Title: Amine oxidase [copper-containing] 3 (AOC3), Bos taurus [Q9TTK6]

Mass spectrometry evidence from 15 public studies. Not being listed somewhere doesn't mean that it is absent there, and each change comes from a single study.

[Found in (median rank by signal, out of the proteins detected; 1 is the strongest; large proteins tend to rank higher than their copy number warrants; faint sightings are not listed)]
• liver — #190 of 720 (1 study)
• testis — #480 of 4400 (1 study)
• rumen wall — #180 of 560 (1 study)
• kidney — #890 of 5200 (1 study)
• arcuate nucleus — #990 of 4300 (1 study)
• peripheral blood lymphocytes — #680 of 1900 (1 study)
• submandibular gland — #900 of 3100 (1 study)
• rumen epithelium — #970 of 3000 (1 study)
• anterior pituitary — #2000 of 3800 (1 study)
• myoblasts — #3000 of 4800 (1 study)

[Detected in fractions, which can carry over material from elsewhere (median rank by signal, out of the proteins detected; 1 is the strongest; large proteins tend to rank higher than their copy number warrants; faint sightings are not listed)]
• liver, membranes — #110 of 1000 (1 study)
• fetal bovine serum, small extracellular vesicles — #180 of 800 (1 study)
• heart, mitochondria — #380 of 3500 (1 study)
• blood serum, filter-retained particles — #260 of 1100 (1 study)
• ovarian medulla, decellularized extracellular matrix — #430 of 2200 (1 study)

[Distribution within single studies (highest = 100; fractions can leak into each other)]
• ovarian medulla decellularized extracellular matrix 100, oviduct decellularized extracellular matrix 50, ovarian cortex decellularized extracellular matrix 41, endometrium decellularized extracellular matrix 40

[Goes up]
• pregnancy month >7 vs month 1-2, in corpus luteum of German Fleckvieh dairy cows: 2.3-fold (n=8)

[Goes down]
• heat inactivation after EV depletion vs no heat inactivation, in small extracellular vesicles isolated by ultracentrifugation from foetal bovine serum: 2.8-fold (n=3)
• heat inactivation after EV depletion vs heat inactivation before EV depletion, in small extracellular vesicles isolated by ultracentrifugation from foetal bovine serum: 2.6-fold (n=3)

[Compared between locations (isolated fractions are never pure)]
• ovarian cortex vs ovarian medulla, in Bos taurus decellularized extracellular matrix: 2.3-fold lower (n=10)